== PON (Paraoxonase) and MEC-6 Like (poml-3) in Caenorhabditis elegans [B1V898] ==

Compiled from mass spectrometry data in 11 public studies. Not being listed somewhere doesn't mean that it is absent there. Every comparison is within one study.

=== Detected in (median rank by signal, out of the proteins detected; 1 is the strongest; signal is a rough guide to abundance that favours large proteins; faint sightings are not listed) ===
* young adult; #1400 of 4900 (1 study)
* whole organism; #1700 of 4500 (2 studies, 1600 to 1900)
* dauer larva; #1600 of 3100 (1 study)
* larva; #2000 of 3300 (1 study)
* whole body; #2800 of 4900 (2 studies, 2700 to 2800)
* whole animal; #3900 of 6000 (1 study)

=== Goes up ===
* whole adult Caenorhabditis elegans worms fed E. coli HT115; tif-1A RNAi vs control RNAi at adult day 12: 1.6× (n=5)

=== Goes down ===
* whole L1 larvae of Caenorhabditis elegans lin-52(n771) mutants; UV-B (60 mJ/cm2, 6 h) vs mock treatment: 1.7× (n=5)
* insoluble protein aggregates from Caenorhabditis elegans; day 6 vs day 0, wild type: quantified only in wt D0 (n=3)
* whole adult Caenorhabditis elegans worms fed E. coli HT115; adult day 12 vs adult day 2, both control RNAi: 2.4× (n=5)
* young adult Caenorhabditis elegans worms; vhl-1(ok161) mutant vs wild type: 2× (n=3)
* 1-day-old adult Caenorhabditis elegans sek-1 mutant worms; cisplatin (300 ug/ml, 6 h) vs untreated, in sek-1 mutants: 1.4× (n=4)

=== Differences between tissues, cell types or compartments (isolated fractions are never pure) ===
* Caenorhabditis elegans; gonad vs intestine, tissue pooled from five worms: quantified only in intestine, 5 worms (n=4)